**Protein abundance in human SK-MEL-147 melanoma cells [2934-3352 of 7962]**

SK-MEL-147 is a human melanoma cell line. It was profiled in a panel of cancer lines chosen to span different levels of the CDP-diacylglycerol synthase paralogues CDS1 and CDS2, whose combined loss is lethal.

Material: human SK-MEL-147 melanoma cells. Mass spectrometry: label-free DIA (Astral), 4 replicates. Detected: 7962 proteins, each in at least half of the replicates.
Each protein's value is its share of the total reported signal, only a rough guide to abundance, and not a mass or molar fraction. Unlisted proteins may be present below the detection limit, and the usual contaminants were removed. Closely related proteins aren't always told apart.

BUD13 homolog (BUD13): 34 ppm; A-kinase anchor protein 17A (AKAP17A): 34 ppm; Serum paraoxonase/arylesterase 2 (PON2): 34 ppm; 5'(3')-deoxyribonucleotidase, cytosolic type (NT5C): 34 ppm; Beta-parvin (PARVB): 34 ppm; FUN14 domain-containing protein 2 (FUNDC2): 34 ppm; Mitogen-activated protein kinase kinase kinase kinase 5 (MAP4K5): 34 ppm; Ethanolamine-phosphate cytidylyltransferase (PCYT2): 34 ppm; Protein NDRG1 (NDRG1): 34 ppm; ELKS/Rab6-interacting/CAST family member 1 (ERC1): 34 ppm.
Cullin-5 (CUL5): 34 ppm; NADH dehydrogenase [ubiquinone] iron-sulfur protein 4, mitochondrial (NDUFS4): 34 ppm; Nuclear autoantigen Sp-100 (SP100): 34 ppm; Phosphatidylinositol 3,4,5-trisphosphate 5-phosphatase 2 (INPPL1): 34 ppm; Protein S100-A2 (S100A2): 34 ppm; RNA-binding protein 12B (RBM12B): 34 ppm; LanC-like protein 2 (LANCL2): 34 ppm; Protein farnesyltransferase/geranylgeranyltransferase type-1 subunit alpha (FNTA): 34 ppm; Serine/threonine-protein phosphatase 2A 56 kDa regulatory subunit epsilon isoform (PPP2R5E): 33 ppm; Triokinase/FMN cyclase (TKFC): 33 ppm.
Phosphoribosyl pyrophosphate synthase-associated protein 1 (PRPSAP1): 33 ppm; RNA-binding motif, single-stranded-interacting protein 2 (RBMS2): 33 ppm; Pre-mRNA-splicing factor SYF2 (SYF2): 33 ppm; COMM domain-containing protein 2 (COMMD2): 33 ppm; NBAS subunit of NRZ tethering complex (NBAS): 33 ppm; NADH dehydrogenase [ubiquinone] 1 beta subcomplex subunit 6 (NDUFB6): 33 ppm; HLA class I histocompatibility antigen, alpha chain G (HLA-G): 33 ppm; Protein canopy homolog 4 (CNPY4): 33 ppm; Peptidyl-prolyl cis-trans isomerase FKBP9 (FKBP9): 33 ppm; DNA polymerase alpha subunit B (POLA2): 33 ppm.
Transmembrane protein 205 (TMEM205): 33 ppm; Thioredoxin, mitochondrial (TXN2): 33 ppm; GPI-anchor transamidase (PIGK): 33 ppm; NADPH:adrenodoxin oxidoreductase, mitochondrial (FDXR): 33 ppm; Vacuolar protein sorting-associated protein 53 homolog (VPS53): 33 ppm; Chitobiosyldiphosphodolichol beta-mannosyltransferase (ALG1): 33 ppm; Cyclic GMP-AMP synthase (CGAS): 33 ppm; Condensin-2 complex subunit D3 (NCAPD3): 33 ppm; Mitochondrial import inner membrane translocase subunit Tim21 (TIMM21): 33 ppm; Zinc transporter 7 (SLC30A7): 33 ppm.
TP53-binding protein 1 (TP53BP1): 33 ppm; Thyrotropin-releasing hormone-degrading ectoenzyme (TRHDE): 33 ppm; E3 ubiquitin-protein ligase RNF25 (RNF25): 33 ppm; Golgi resident protein GCP60 (ACBD3): 33 ppm; CKLF-like MARVEL transmembrane domain-containing protein 6 (CMTM6): 33 ppm; Myosin phosphatase Rho-interacting protein (MPRIP): 33 ppm; WD repeat domain phosphoinositide-interacting protein 3 (WDR45B): 33 ppm; B-cell lymphoma/leukemia 10 (BCL10): 33 ppm; WD repeat and HMG-box DNA-binding protein 1 (WDHD1): 33 ppm; Carnitine O-palmitoyltransferase 2, mitochondrial (CPT2): 33 ppm.
Peflin (PEF1): 33 ppm; tRNA (34-2'-O)-methyltransferase regulator WDR6 (WDR6): 33 ppm; Dolichyldiphosphatase 1 (DOLPP1): 33 ppm; General transcription factor 3C polypeptide 2 (GTF3C2): 33 ppm; RNA-binding protein 5 (RBM5): 33 ppm; GTP-binding protein 1 (GTPBP1): 33 ppm; WD repeat-containing protein 70 (WDR70): 33 ppm; Bifunctional polynucleotide phosphatase/kinase (PNKP): 33 ppm; Regulator of microtubule dynamics protein 3 (RMDN3): 33 ppm; PDZ domain-containing protein GIPC2 (GIPC2): 33 ppm.
Ubiquitin thioesterase otulin (OTULIN): 33 ppm; Active breakpoint cluster region-related protein (ABR): 33 ppm; Quinone oxidoreductase PIG3 (TP53I3): 33 ppm; Protein O-glucosyltransferase 1 (POGLUT1): 33 ppm; Prolyl 3-hydroxylase 3 (P3H3): 33 ppm; Mitochondrial import inner membrane translocase subunit Tim17-A (TIMM17A): 33 ppm; SWI/SNF-related matrix-associated actin-dependent regulator of chromatin subfamily D member 1 (SMARCD1): 33 ppm; Nucleotide triphosphate diphosphatase NUDT15 (NUDT15): 33 ppm; Isocitrate dehydrogenase [NAD] subunit gamma, mitochondrial (IDH3G): 33 ppm; Exportin-4 (XPO4): 33 ppm.
Lymphocyte antigen 6K (LY6K): 33 ppm; U3 small nucleolar RNA-associated protein 6 homolog (UTP6): 33 ppm; Bifunctional coenzyme A synthase (COASY): 33 ppm; Phospholipid hydroperoxide glutathione peroxidase GPX4 (GPX4): 33 ppm; Cyclin-T1 (CCNT1): 33 ppm; Protein regulator of cytokinesis 1 (PRC1): 33 ppm; Nucleolar pre-ribosomal-associated protein 1 (URB1): 33 ppm; Epoxide hydrolase 1 (EPHX1): 33 ppm; Fibronectin type III domain-containing protein 3B (FNDC3B): 32 ppm; Adhesion G protein-coupled receptor E5 (ADGRE5): 32 ppm.
Pre-mRNA cleavage complex 2 protein Pcf11 (PCF11): 32 ppm; Protein OS-9 (OS9): 32 ppm; Distal membrane-arm assembly complex protein 2 (DMAC2): 32 ppm; Kinesin-like protein KIFC1 (KIFC1): 32 ppm; Transmembrane emp24 domain-containing protein 5 (TMED5): 32 ppm; Protein FAM136A (FAM136A): 32 ppm; Cyclin-dependent kinase 11B (CDK11B): 32 ppm; Vesicle transport through interaction with t-SNAREs homolog 1B (VTI1B): 32 ppm; Prefoldin subunit 5 (PFDN5): 32 ppm; Mothers against decapentaplegic homolog 4 (SMAD4): 32 ppm.
E3 ubiquitin-protein ligase TRIM32 (TRIM32): 32 ppm; Protein numb homolog (NUMB): 32 ppm; Magnesium-dependent phosphatase 1 (MDP1): 32 ppm; Fos-related antigen 2 (FOSL2): 32 ppm; DNA primase large subunit (PRIM2): 32 ppm; Dynamin-binding protein (DNMBP): 32 ppm; Desmin (DES): 32 ppm; Nucleolar and spindle-associated protein 1 (NUSAP1): 32 ppm; Sentrin-specific protease 3 (SENP3): 32 ppm; Filamin-binding LIM protein 1 (FBLIM1): 32 ppm.
Protein SCO2 homolog, mitochondrial (SCO2): 32 ppm; ADP-ribosylhydrolase ARH3 (ADPRS): 32 ppm; Ashwin (C2orf49): 32 ppm; Protein kinase C alpha type (PRKCA): 32 ppm; Deoxyhypusine hydroxylase (DOHH): 32 ppm; Protein phosphatase inhibitor 2 (PPP1R2/PPP1R2B): 32 ppm; PIH1 domain-containing protein 1 (PIH1D1): 32 ppm; Negative elongation factor A (NELFA): 32 ppm; SLIT-ROBO Rho GTPase-activating protein 2 (SRGAP2): 32 ppm; Mitogen-activated protein kinase kinase kinase kinase 4 (MAP4K4): 32 ppm.
Nuclear inhibitor of protein phosphatase 1 (PPP1R8): 32 ppm; Renin receptor (ATP6AP2): 32 ppm; Ubiquitin carboxyl-terminal hydrolase 33 (USP33): 32 ppm; Pleckstrin homology domain-containing family A member 5 (PLEKHA5): 32 ppm; RAC-alpha serine/threonine-protein kinase (AKT1): 32 ppm; Signal transducing adapter molecule 1 (STAM): 32 ppm; Neurochondrin (NCDN): 32 ppm; Poly(rC)-binding protein 4 (PCBP4): 32 ppm; Mitochondrial fission 1 protein (FIS1): 32 ppm; Calcium/calmodulin-dependent protein kinase type II subunit gamma (CAMK2G): 32 ppm.
ER membrane protein complex subunit 2 (EMC2): 32 ppm; 2-hydroxyacylsphingosine 1-beta-galactosyltransferase (UGT8): 32 ppm; Protein ARK2N (ARK2N): 32 ppm; Junctophilin-1 (JPH1): 32 ppm; COMM domain-containing protein 4 (COMMD4): 32 ppm; Extended synaptotagmin-2 (ESYT2): 32 ppm; General transcription factor 3C polypeptide 1 (GTF3C1): 32 ppm; Periphilin-1 (PPHLN1): 32 ppm; Cytosolic Fe-S cluster assembly factor NUBP2 (NUBP2): 32 ppm; Large ribosomal subunit protein mL40 (MRPL40): 32 ppm.
Glutaryl-CoA dehydrogenase, mitochondrial (GCDH): 32 ppm; Syntaxin-18 (STX18): 32 ppm; Small ribosomal subunit protein uS14m (MRPS14): 32 ppm; Phosphoenolpyruvate carboxykinase [GTP], mitochondrial (PCK2): 32 ppm; Pre-mRNA-splicing factor SLU7 (SLU7): 32 ppm; Ribonuclease H2 subunit A (RNASEH2A): 32 ppm; Probable ATP-dependent RNA helicase DHX37 (DHX37): 32 ppm; Small kinetochore-associated protein (KNSTRN): 32 ppm; Dehydrogenase/reductase SDR family member 4 (DHRS4): 31 ppm; MAP kinase-activated protein kinase 2 (MAPKAPK2): 31 ppm.
DnaJ homolog subfamily B member 6 (DNAJB6): 31 ppm; Exocyst complex component 5 (EXOC5): 31 ppm; Large ribosomal subunit protein mL50 (MRPL50): 31 ppm; Calcium-transporting ATPase type 2C member 1 (ATP2C1): 31 ppm; Charged multivesicular body protein 7 (CHMP7): 31 ppm; Programmed cell death protein 4 (PDCD4): 31 ppm; TBC1 domain family member 13 (TBC1D13): 31 ppm; ARF GTPase-activating protein GIT2 (GIT2): 31 ppm; Probable bifunctional dTTP/UTP pyrophosphatase/methyltransferase protein (ASMTL): 31 ppm; COMM domain-containing protein 3 (COMMD3): 31 ppm.
Beta-hexosaminidase subunit alpha (HEXA): 31 ppm; Protein XRP2 (RP2): 31 ppm; DNA-directed RNA polymerase I subunit RPA43 (POLR1F): 31 ppm; Serine protease FAM111B (FAM111B): 31 ppm; NAD(+) hydrolase SARM1 (SARM1): 31 ppm; Serum response factor-binding protein 1 (SRFBP1): 31 ppm; rRNA-processing protein UTP23 homolog (UTP23): 31 ppm; 2-oxoglutarate dehydrogenase complex component E1 (OGDH): 31 ppm; Derlin-1 (DERL1): 31 ppm; Rab3 GTPase-activating protein non-catalytic subunit (RAB3GAP2): 31 ppm.
Ganglioside-induced differentiation-associated protein 1 (GDAP1): 31 ppm; Palladin (PALLD): 31 ppm; Zinc finger HIT domain-containing protein 2 (ZNHIT2): 31 ppm; Exocyst complex component 3 (EXOC3): 31 ppm; RNA demethylase ALKBH5 (ALKBH5): 31 ppm; Exocyst complex component 8 (EXOC8): 31 ppm; DNA/RNA-binding protein KIN17 (KIN): 31 ppm; Cytoplasmic protein NCK2 (NCK2): 31 ppm; Histone chaperone ASF1B (ASF1B): 31 ppm; Citron Rho-interacting kinase (CIT): 31 ppm.
Cilia- and flagella-associated protein 90 (CFAP90): 31 ppm; Integrin alpha-V (ITGAV): 31 ppm; TNF receptor-associated factor 2 (TRAF2): 31 ppm; ATP-dependent RNA helicase DHX8 (DHX8): 31 ppm; Galactosylgalactosylxylosylprotein 3-beta-glucuronosyltransferase 3 (B3GAT3): 31 ppm; SPRY domain-containing protein 4 (SPRYD4): 31 ppm; Cytosolic iron-sulfur assembly component 2B (CIAO2B): 31 ppm; Serine/threonine-protein phosphatase 2A 56 kDa regulatory subunit gamma isoform (PPP2R5C): 31 ppm; U4/U6.U5 small nuclear ribonucleoprotein 27 kDa protein (SNRNP27): 31 ppm; Deoxyribonuclease-2-alpha (DNASE2): 31 ppm.
Mitotic spindle assembly checkpoint protein MAD1 (MAD1L1): 31 ppm; Podocalyxin (PODXL): 31 ppm; Peptidyl-prolyl cis-trans isomerase NIMA-interacting 1 (PIN1): 31 ppm; RNA polymerase II subunit A C-terminal domain phosphatase SSU72 (SSU72): 31 ppm; Histone-lysine N-methyltransferase NSD2 (NSD2): 31 ppm; WASH complex subunit 2C (WASHC2C/WASHC2A): 31 ppm; Quinone oxidoreductase-like protein 1 (CRYZL1): 30 ppm; Sororin (CDCA5): 30 ppm; RNA exonuclease 4 (REXO4): 30 ppm; Alpha-catulin (CTNNAL1): 30 ppm.
Mitochondrial Rho GTPase 2 (RHOT2): 30 ppm; Oxysterol-binding protein-related protein 8 (OSBPL8): 30 ppm; MYND-type zinc finger-containing chromatin reader ZMYND8 (ZMYND8): 30 ppm; Superkiller complex protein 2 (SKIC2): 30 ppm; Guanine nucleotide-binding protein subunit alpha-13 (GNA13): 30 ppm; Ribosome-recycling factor, mitochondrial (MRRF): 30 ppm; Torsin-1A-interacting protein 1 (TOR1AIP1): 30 ppm; Endoplasmic reticulum-Golgi intermediate compartment protein 2 (ERGIC2): 30 ppm; RAB7A-interacting MON1-CCZ1 complex subunit 1 (RIMOC1): 30 ppm; Heat shock 70 kDa protein 4L (HSPA4L): 30 ppm.
Ankyrin repeat domain-containing protein 17 (ANKRD17): 30 ppm; ATP-dependent DNA helicase DDX31 (DDX31): 30 ppm; Nuclear transcription factor Y subunit beta (NFYB): 30 ppm; Eukaryotic peptide chain release factor GTP-binding subunit ERF3B (GSPT2): 30 ppm; Trafficking protein particle complex subunit 2-like protein (TRAPPC2L): 30 ppm; Shootin-1 (SHTN1): 30 ppm; Poly [ADP-ribose] polymerase 2 (PARP2): 30 ppm; E3 ubiquitin-protein ligase RNF181 (RNF181): 30 ppm; Vacuolar protein sorting-associated protein 72 homolog (VPS72): 30 ppm; Ubiquitin-associated and SH3 domain-containing protein B (UBASH3B): 30 ppm.
rRNA methyltransferase 3, mitochondrial (MRM3): 30 ppm; Methylsterol monooxygenase 1 (MSMO1): 30 ppm; Phosphatidylinositol 5-phosphate 4-kinase type-2 alpha (PIP4K2A): 30 ppm; Probable U3 small nucleolar RNA-associated protein 11 (UTP11): 30 ppm; Serine/threonine-protein kinase Nek6 (NEK6): 30 ppm; Zinc finger and BTB domain-containing protein 1 (ZBTB1): 30 ppm; DNA ligase 3 (LIG3): 30 ppm; Antigen peptide transporter 2 (TAP2): 30 ppm; Inner nuclear membrane protein Man1 (LEMD3): 30 ppm; Derlin-3 (DERL3/DERL2): 30 ppm.
Serine/threonine-protein kinase 3 (STK3): 30 ppm; BET1 homolog (BET1): 30 ppm; U6 snRNA-associated Sm-like protein LSm3 (LSM3): 30 ppm; Proton-coupled zinc antiporter SLC30A9, mitochondrial (SLC30A9): 30 ppm; Homer protein homolog 3 (HOMER3): 30 ppm; Pyrroline-5-carboxylate reductase 3 (PYCR3): 30 ppm; Acyl-CoA-binding protein (DBI): 30 ppm; LysM and putative peptidoglycan-binding domain-containing protein 2 (LYSMD2): 30 ppm; Polynucleotide 5'-hydroxyl-kinase NOL9 (NOL9): 30 ppm; Protein lin-7 homolog A (LIN7A/LIN7C): 30 ppm.
RAF proto-oncogene serine/threonine-protein kinase (RAF1): 30 ppm; Probable E3 ubiquitin-protein ligase HERC4 (HERC4): 30 ppm; Lysosomal alpha-mannosidase (MAN2B1): 30 ppm; Transcriptional repressor CTCF (CTCF): 30 ppm; Peptidylprolyl isomerase domain and WD repeat-containing protein 1 (PPWD1): 30 ppm; RING finger protein 214 (RNF214): 30 ppm; DNA replication complex GINS protein SLD5 (GINS4): 30 ppm; Active regulator of SIRT1 (RPS19BP1): 30 ppm; Peptidyl-prolyl cis-trans isomerase-like 4 (PPIL4): 30 ppm; BAG family molecular chaperone regulator 5 (BAG5): 30 ppm.
Cysteine-rich protein 2 (CRIP2): 30 ppm; Melanoma-associated antigen B4 (MAGEB4): 30 ppm; Sorting nexin-27 (SNX27): 30 ppm; Armadillo repeat-containing protein 10 (ARMC10): 30 ppm; COP9 signalosome complex subunit 7a (COPS7A): 30 ppm; RAC-beta serine/threonine-protein kinase (AKT2): 30 ppm; Macoilin (MACO1): 30 ppm; Myeloid leukemia factor 2 (MLF2): 30 ppm; Huntingtin-interacting protein 1-related protein (HIP1R): 30 ppm; Selenoprotein F (SELENOF): 30 ppm.
Large ribosomal subunit protein uL10m (MRPL10): 30 ppm; Cytochrome c oxidase subunit 7C, mitochondrial (COX7C): 30 ppm; Long-chain-fatty-acid--CoA ligase 1 (ACSL1): 30 ppm; Solute carrier family 12 member 4 (SLC12A4): 29 ppm; E3 ubiquitin-protein ligase RBX1 (RBX1): 29 ppm; CLIP-associating protein 2 (CLASP2): 29 ppm; 7SK snRNA methylphosphate capping enzyme (MEPCE): 29 ppm; Solute carrier family 12 member 2 (SLC12A2): 29 ppm; Bromodomain adjacent to zinc finger domain protein 2A (BAZ2A): 29 ppm; Methyltransferase-like 26 (METTL26): 29 ppm.
FAST kinase domain-containing protein 5, mitochondrial (FASTKD5): 29 ppm; Flotillin-2 (FLOT2): 29 ppm; THO complex subunit 7 (THOC7): 29 ppm; Syntaxin-5 (STX5): 29 ppm; Large ribosomal subunit protein mL51 (MRPL51): 29 ppm; CCR4-NOT transcription complex subunit 2 (CNOT2): 29 ppm; Chromosome-associated kinesin KIF4A (KIF4A): 29 ppm; General transcription factor IIH subunit 2 (GTF2H2/GTF2H2C): 29 ppm; Coiled-coil domain-containing protein 22 (CCDC22): 29 ppm; Probable ATP-dependent RNA helicase DDX41 (DDX41): 29 ppm.
Regulator of nonsense transcripts 2 (UPF2): 29 ppm; Syntaxin-4 (STX4): 29 ppm; Serine/threonine-protein kinase SMG1 (SMG1): 29 ppm; STAM-binding protein (STAMBP): 29 ppm; ADP-ribose glycohydrolase OARD1 (OARD1): 29 ppm; Protein Hikeshi (HIKESHI): 29 ppm; All-trans-retinol 13,14-reductase (RETSAT): 29 ppm; Pseudouridine-5'-phosphatase (PUDP): 29 ppm; Stearoyl-CoA desaturase 5 (SCD5): 29 ppm; Metastasis-associated protein MTA1 (MTA1): 29 ppm.
KN motif and ankyrin repeat domain-containing protein 2 (KANK2): 29 ppm; Coiled-coil domain-containing protein 93 (CCDC93): 29 ppm; Riboflavin kinase (RFK): 29 ppm; E3 ubiquitin-protein ligase TRIP12 (TRIP12): 29 ppm; Liprin-beta-1 (PPFIBP1): 29 ppm; Phosphorylase b kinase gamma catalytic chain, liver/testis isoform (PHKG2): 29 ppm; DNA methyltransferase 1-associated protein 1 (DMAP1): 29 ppm; Melanoma-associated antigen 2 (MAGEA2/MAGEA6): 29 ppm; Vinexin (SORBS3): 29 ppm; Kinesin-like protein KIF15 (KIF15): 29 ppm.
U5 small nuclear ribonucleoprotein TSSC4 (TSSC4): 29 ppm; Serine/threonine-protein kinase 38 (STK38): 29 ppm; Protein Mis18-alpha (MIS18A): 29 ppm; Dynein axonemal assembly factor 5 (DNAAF5): 29 ppm; THO complex subunit 1 (THOC1): 29 ppm; Phosphatidylinositol 5-phosphate 4-kinase type-2 gamma (PIP4K2C): 29 ppm; Cyclin-dependent kinase inhibitor 1 (CDKN1A): 29 ppm; Inosine-5'-monophosphate dehydrogenase 1 (IMPDH1): 29 ppm; Zinc finger CCCH domain-containing protein 4 (ZC3H4): 29 ppm; Transmembrane protein 41A (TMEM41A): 29 ppm.
Putative heat shock protein HSP 90-alpha A4 (HSP90AA4P): 29 ppm; Splicing factor, arginine/serine-rich 19 (SCAF1): 29 ppm; Alpha-mannosidase 2 (MAN2A1): 29 ppm; DNA repair protein XRCC4 (XRCC4): 29 ppm; L-2-hydroxyglutarate dehydrogenase, mitochondrial (L2HGDH): 29 ppm; Caspase-7 (CASP7): 29 ppm; RNA polymerase-associated protein LEO1 (LEO1): 29 ppm; Brefeldin A-inhibited guanine nucleotide-exchange protein 2 (ARFGEF2): 29 ppm; Protein transport protein Sec61 subunit gamma (SEC61G): 29 ppm; Transient receptor potential cation channel subfamily V member 2 (TRPV2): 29 ppm.
COMM domain-containing protein 9 (COMMD9): 29 ppm; Serine/threonine-protein phosphatase 4 regulatory subunit 1 (PPP4R1): 29 ppm; RNA-binding protein 41 (RBM41): 29 ppm; Coiled-coil and C2 domain-containing protein 1A (CC2D1A): 29 ppm; Phosphatidylinositol 4-phosphate 5-kinase type-1 alpha (PIP5K1A/PIPSL): 29 ppm; Coronin-7 (CORO7): 29 ppm; Palmitoyl-protein thioesterase 1 (PPT1): 29 ppm; Dystonin (DST): 29 ppm; Non-histone chromosomal protein HMG-17 (HMGN2): 28 ppm; Beta/gamma crystallin domain-containing protein 1 (CRYBG1): 28 ppm.
Golgin subfamily A member 3 (GOLGA3): 28 ppm; Complement decay-accelerating factor (CD55): 28 ppm; HCLS1-associated protein X-1 (HAX1): 28 ppm; Zinc finger FYVE domain-containing protein 16 (ZFYVE16): 28 ppm; tRNA (uracil-5-)-methyltransferase homolog A (TRMT2A): 28 ppm; DNA excision repair protein ERCC-6-like (ERCC6L): 28 ppm; Peptidyl-prolyl cis-trans isomerase FKBP11 (FKBP11): 28 ppm; SURP and G-patch domain-containing protein 1 (SUGP1): 28 ppm; TBC1 domain family member 23 (TBC1D23): 28 ppm; V-type proton ATPase subunit F (ATP6V1F): 28 ppm.
Gamma-tubulin complex component 3 (TUBGCP3): 28 ppm; Unhealthy ribosome biogenesis protein 2 homolog (URB2): 28 ppm; WD repeat-containing protein 26 (WDR26): 28 ppm; Polyprenal reductase (SRD5A3): 28 ppm; Protein transport protein Sec24A (SEC24A): 28 ppm; 5'-nucleotidase domain-containing protein 2 (NT5DC2): 28 ppm; Splicing regulatory glutamine/lysine-rich protein 1 (SREK1): 28 ppm; Ubiquitin-conjugating enzyme E2 B (UBE2B): 28 ppm; Polypyrimidine tract-binding protein 3 (PTBP3): 28 ppm; ER membrane protein complex subunit 8 (EMC8): 28 ppm.
Cap-specific mRNA (nucleoside-2'-O-)-methyltransferase 1 (CMTR1): 28 ppm; Pumilio homolog 1 (PUM1): 28 ppm; Heme-binding protein 2 (HEBP2): 28 ppm; ATP-dependent RNA helicase DHX33 (DHX33): 28 ppm; Protein TANC1 (TANC1): 28 ppm; Coatomer subunit epsilon (COPE): 28 ppm; CTD small phosphatase-like protein 2 (CTDSPL2): 28 ppm; Serine/threonine-protein kinase mTOR (MTOR): 28 ppm; E3 ubiquitin-protein ligase ZNF598 (ZNF598): 28 ppm; Claudin-4 (CLDN4): 28 ppm.
Pre-mRNA-processing factor 17 (CDC40): 28 ppm; Bromodomain-containing protein 9 (BRD9): 28 ppm; Elongator complex protein 2 (ELP2): 28 ppm; Protein transport protein Sec24D (SEC24D): 28 ppm; Protein HGH1 homolog (HGH1): 28 ppm; Rabankyrin-5 (ANKFY1): 28 ppm; Nuclear receptor 2C2-associated protein (NR2C2AP): 28 ppm; Anaphase-promoting complex subunit 7 (ANAPC7): 28 ppm; Ribosomal biogenesis factor (RBIS): 28 ppm; Ras suppressor protein 1 (RSU1): 28 ppm.
FMR1-interacting protein NUFIP2 (NUFIP2): 28 ppm; Calcium uniporter protein, mitochondrial (MCU): 28 ppm; Interferon-related developmental regulator 2 (IFRD2): 28 ppm; Serine/threonine-protein phosphatase 6 regulatory subunit 1 (PPP6R1): 28 ppm; Recombining binding protein suppressor of hairless (RBPJ): 28 ppm; 1-acyl-sn-glycerol-3-phosphate acyltransferase epsilon (AGPAT5): 28 ppm; RNA ligase 1 (RLIG1): 28 ppm; Dehydrogenase/reductase SDR family member 1 (DHRS1): 28 ppm; DDB1- and CUL4-associated factor 11 (DCAF11): 28 ppm; pre-mRNA 3' end processing protein WDR33 (WDR33): 28 ppm.
Endoplasmic reticulum-Golgi intermediate compartment protein 3 (ERGIC3): 28 ppm; N-acylneuraminate-9-phosphatase (NANP): 28 ppm; RNA-binding protein 34 (RBM34): 28 ppm; Double-stranded RNA-binding protein Staufen homolog 2 (STAU2): 28 ppm; Phosphatidate phosphatase LPIN1 (LPIN1): 28 ppm; Ras-related protein Rab-27A (RAB27A): 28 ppm; Actin remodeling regulator NHS (NHS): 28 ppm; Activator of basal transcription 1 (ABT1): 28 ppm; Putative heat shock protein HSP 90-beta 2 (HSP90AB2P): 28 ppm; Polyhomeotic-like protein 2 (PHC2): 28 ppm.
Methionine synthase (MTR): 28 ppm; Guanine nucleotide-exchange factor SEC12 (PREB): 28 ppm; UbiA prenyltransferase domain-containing protein 1 (UBIAD1): 28 ppm; Ubiquitin carboxyl-terminal hydrolase 1 (USP1): 28 ppm; Sphingomyelin phosphodiesterase 4 (SMPD4): 28 ppm; DET1- and DDB1-associated protein 1 (DDA1): 27 ppm; Serine/threonine-protein kinase PLK1 (PLK1): 27 ppm; Obscurin-like protein 1 (OBSL1): 27 ppm; Golgin subfamily A member 5 (GOLGA5): 27 ppm; Phosphoinositide 3-kinase regulatory subunit 4 (PIK3R4): 27 ppm.
Nucleoporin Nup43 (NUP43): 27 ppm; Regulation of nuclear pre-mRNA domain-containing protein 2 (RPRD2): 27 ppm; Double-strand break repair protein MRE11 (MRE11): 27 ppm; Autophagy-related protein 2 homolog A (ATG2A): 27 ppm; Methyl-CpG-binding domain protein 2 (MBD2): 27 ppm; V-type proton ATPase subunit d 1 (ATP6V0D1): 27 ppm; Midasin (MDN1): 27 ppm; TRAF-type zinc finger domain-containing protein 1 (TRAFD1): 27 ppm; Proteasome assembly chaperone 3 (PSMG3): 27 ppm; Biogenesis of lysosome-related organelles complex 1 subunit 5 (BLOC1S5): 27 ppm.
Aldehyde dehydrogenase family 16 member A1 (ALDH16A1): 27 ppm; N-acylethanolamine-hydrolyzing acid amidase (NAAA): 27 ppm; Alanine aminotransferase 2 (GPT2): 27 ppm; Tyrosine-protein kinase Fer (FER): 27 ppm; Tripartite motif-containing protein 5 (TRIM5): 27 ppm; Ribosyldihydronicotinamide dehydrogenase [quinone] (NQO2): 27 ppm; Conserved oligomeric Golgi complex subunit 5 (COG5): 27 ppm; Krueppel-like factor 16 (KLF16): 27 ppm; GTP-binding protein 10 (GTPBP10): 27 ppm; Histone-lysine N-methyltransferase EHMT2 (EHMT2): 27 ppm.
Vacuolar ATPase assembly protein VMA12 (VMA12): 27 ppm; Mitochondrial ornithine transporter 1 (SLC25A15): 27 ppm; Rab-like protein 3 (RABL3): 27 ppm; HCLS1-binding protein 3 (HS1BP3): 27 ppm; DNL-type zinc finger protein (DNLZ): 27 ppm; Histone RNA hairpin-binding protein (SLBP): 27 ppm; GPN-loop GTPase 1 (GPN1): 27 ppm; Ribosomal oxygenase 1 (RIOX1): 27 ppm; E3 ubiquitin-protein ligase RING2 (RNF2): 27 ppm.